Thiomorpholine 3-carboxylic acid

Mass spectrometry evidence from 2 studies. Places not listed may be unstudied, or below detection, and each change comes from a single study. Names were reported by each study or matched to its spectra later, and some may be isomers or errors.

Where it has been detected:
• liver (Homo sapiens): 1 study
• CD8+ T cells (Mus musculus): 1 study

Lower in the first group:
• G6pd knockout vs G6pd control — activated splenic naive CD8+ T cells from male C57BL/6J mice, cultured with anti-CD3, anti-CD28 and IL-2 for 24 h — 6.1-fold (n=3)